# Gallus gallus RNA helicase (DDX47)

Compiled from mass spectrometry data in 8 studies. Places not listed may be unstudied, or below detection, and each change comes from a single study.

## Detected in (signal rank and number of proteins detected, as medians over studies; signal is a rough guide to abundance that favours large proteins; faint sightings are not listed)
  DT40 cells — #1200 of 5100 (2 studies, 1100 to 1200)
  chondrogenic micromass culture — #1800 of 5900 (1 study)
  midbrain — #2800 of 5800 (1 study)
  liver — #2800 of 5300 (1 study)
  bursa of Fabricius (Gallus gallus with Reticuloendotheliosis virus) — #3700 of 5600 (1 study)

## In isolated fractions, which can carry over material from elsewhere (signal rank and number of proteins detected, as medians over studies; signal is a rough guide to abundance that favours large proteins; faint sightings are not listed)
  DT40 cells, chromatin — #120 of 4200 (1 study)
  cultured cells, chromosome scaffold — #71 of 300 (1 study)

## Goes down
  day 15 vs day 1 of chondrogenic culture — chondrogenic micromass cultures from chicken embryonic limb bud chondroprogenitor cells — 1.8× (n=3)
  day 6 vs day 1 of chondrogenic culture — chondrogenic micromass cultures from chicken embryonic limb bud chondroprogenitor cells — 2.3× (n=3)

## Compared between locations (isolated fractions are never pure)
  migrasomes (collagen) vs cell body — Gallus gallus embryo cells — 1.8× lower (n=3)
  migrasomes (trypsin) vs cell body — Gallus gallus embryo cells — 1.7× lower (n=2)